== Arabidopsis thaliana At5g01300 (PEBP (Phosphatidylethanolamine-binding protein) family protein) ==

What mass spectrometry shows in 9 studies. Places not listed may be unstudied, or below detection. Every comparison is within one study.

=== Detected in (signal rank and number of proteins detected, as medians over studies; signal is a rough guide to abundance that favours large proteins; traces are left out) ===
* dry seed — no. 82 of 2800 (1 study)
* seed — no. 66 of 1400 (3 studies, 45 to 320)

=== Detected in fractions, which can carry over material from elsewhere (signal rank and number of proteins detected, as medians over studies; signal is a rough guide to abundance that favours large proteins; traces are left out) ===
* seed, monosomes — no. 140 of 6300 (1 study)
* seed, polysomes — no. 130 of 5300 (1 study)
* hypocotyl, cytosol — no. 290 of 2900 (1 study)

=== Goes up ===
* seeds of Arabidopsis thaliana accession Cvi-0 vs seeds of Arabidopsis thaliana accession Col-0 | Cvi-0 vs Col-0, imbibed seeds, monosomal fraction | 3.7-fold (n=3)

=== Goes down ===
* dry seeds of Arabidopsis thaliana | YFP-AFP2 overexpression vs dwa1 dwa2 double mutant, both in dwa1 dwa2 background | 1.6-fold (n=3)
* seeds of Arabidopsis thaliana Col-0 | 48 h vs 26 h after imbibition | 1.9-fold (n=3)
* seeds of Arabidopsis thaliana accession Col-0 | imbibed (48 h) vs after-ripened seeds, monosomal fraction | 5.5-fold (n=3)
* seeds of Arabidopsis thaliana accession Col-0 | imbibed (48 h) vs freshly harvested seeds, polysomal fraction | 6.5-fold (n=3)
* whole seedlings of Arabidopsis thaliana Col-0 grown 3 days in the dark | 48 h white light vs 0 h (etiolated) | 2.2-fold (n=3)
* whole seedlings of Arabidopsis thaliana Col-0 grown 3 days in the dark | 72 h white light vs 0 h (etiolated) | 2.9-fold (n=3)
* whole seedlings of Arabidopsis thaliana Col-0 grown 3 days in the dark | 96 h white light vs 0 h (etiolated) | 3.5-fold (n=3)
* 3-day-old Arabidopsis thaliana seedlings | heterozygous uS10c deletion vs wild type | 2.3-fold (n=3)
* 3-day-old Arabidopsis thaliana seedlings | bpg2 mutant with heterozygous uS10c deletion vs wild type | 1.6-fold (n=3)
* rof1 rof2 double mutant Arabidopsis thaliana seedlings vs wild-type Arabidopsis thaliana seedlings | rof1 rof2 double mutant vs wild type, both at 22 °C | 2.8-fold (n=3)
* rof1 rof2 double mutant Arabidopsis thaliana seedlings vs wild-type Arabidopsis thaliana seedlings | rof1 rof2 double mutant vs wild type, both after heat acclimation at 37 °C | 2.6-fold (n=3)